Cricetulus griseus I79_011744 Large ribosomal subunit protein eL27

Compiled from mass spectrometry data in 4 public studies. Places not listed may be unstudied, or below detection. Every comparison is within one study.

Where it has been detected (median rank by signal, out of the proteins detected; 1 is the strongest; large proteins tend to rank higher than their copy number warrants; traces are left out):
• CHO-K1GS cells; #230 of 4700 (1 study)
• CHO-K1 cells; #850 of 4400 (3 studies, 89 to 920)

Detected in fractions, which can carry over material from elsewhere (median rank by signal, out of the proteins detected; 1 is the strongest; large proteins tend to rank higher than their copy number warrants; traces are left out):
• CHO cells, subcellular fractions pooled; #130 of 4600 (1 study)